== Col26a1 (Collagen alpha-1(XXVI) chain) in Mus musculus [Q91VF6] ==

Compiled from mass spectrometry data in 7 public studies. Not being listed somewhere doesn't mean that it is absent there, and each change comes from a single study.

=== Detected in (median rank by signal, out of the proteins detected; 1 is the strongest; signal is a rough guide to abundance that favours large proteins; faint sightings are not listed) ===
- primary neurons	#3800 of 9200 (1 study)
- somites	#4000 of 7800 (1 study)
- cortical neurons	#4700 of 8600 (1 study)
- embryo head	#4500 of 7400 (1 study)
- anterior presomitic mesoderm	#5400 of 7800 (1 study)

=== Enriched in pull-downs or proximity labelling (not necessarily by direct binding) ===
- primary hippocampal neurons from wild-type neonatal mice cultured to DIV12, biotinylated by antibody-guided proximity labeling; anti-IgLON5 antibody-induced IgLON5 cluster proximity labeling vs control IgG labeling: 3.7-fold (n=4)

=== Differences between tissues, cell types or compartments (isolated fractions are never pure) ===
- Mus musculus; brain capillary fraction vs whole brain lysate: 11-fold higher (n=4)
- Mus musculus membranes; lung vs liver: 4.2-fold lower (n=3)
- Mus musculus; somites vs anterior PSM at timepoint 2: 2.5-fold higher (n=4)